# Ribosomal silencing factor RsfS (rsfS) in Bacillus subtilis

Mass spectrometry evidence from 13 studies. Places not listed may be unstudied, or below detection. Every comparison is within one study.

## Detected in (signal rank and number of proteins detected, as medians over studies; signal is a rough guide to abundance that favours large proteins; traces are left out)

• cultured cells; #420 of 1700 (8 studies, middle half 320 to 640)
• spores and germinating cells; #630 of 1500 (1 study)
• spores; #660 of 1500 (2 studies, 450 to 860)
• pellicle biofilm; #950 of 2500 (1 study)

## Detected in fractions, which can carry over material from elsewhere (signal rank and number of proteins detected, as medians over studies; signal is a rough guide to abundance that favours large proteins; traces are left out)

• cultured cells, soluble fraction; #370 of 1700 (1 study)

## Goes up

• ymcA deletion vs wild type, late exponential phase, in Bacillus subtilis 168 cells grown in LB: 1.6x (n=4)

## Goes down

• subtilin-induced IsaA production (2 h) vs non-induced, in crude membrane fraction of Bacillus subtilis 168 carrying pRAG3::isaA grown in LB medium: quantified only in non-induced (n=3)
• 3% ethanol (60 min) vs untreated, in Bacillus subtilis PY79 wild-type cells: 1.8x (n=3)
• 3% ethanol (60 min) vs untreated, in stressosome deletion strain, in Bacillus subtilis PY79 cells with clean deletion of rsbRA-rsbS and all other stressosome components: 1.6x (n=3)
• 3% ethanol (60 min) vs untreated, in rsbRA/rsbS stop-codon strain, in Bacillus subtilis PY79 cells with stop codons in rsbRA and rsbS and deletion of other stressosome components: 1.6x (n=3)
• 20 h vs 8 h of biofilm growth, in pellicle biofilm of Bacillus subtilis NCIB 3610: 1.6x (n=3)
• 32 h vs 8 h of biofilm growth, in pellicle biofilm of Bacillus subtilis NCIB 3610: 2x (n=3)